== Os01g0265200, Os01g0265200 protein in Oryza sativa [A0A0N7KCQ3] ==

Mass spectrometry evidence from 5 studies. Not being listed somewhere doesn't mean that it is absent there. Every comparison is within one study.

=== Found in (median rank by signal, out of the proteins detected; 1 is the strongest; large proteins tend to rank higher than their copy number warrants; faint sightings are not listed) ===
* seed | #310 of 6000 (1 study)
* leaf | #3700 of 7700 (4 studies, 2900 to 4600)

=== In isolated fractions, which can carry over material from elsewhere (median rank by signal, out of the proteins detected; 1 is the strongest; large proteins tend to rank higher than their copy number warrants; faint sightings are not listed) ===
* mature grain, starch granules | #85 of 1200 (1 study)

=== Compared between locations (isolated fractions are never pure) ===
* seed vs leaf — Oryza sativa — 24x higher (n=3)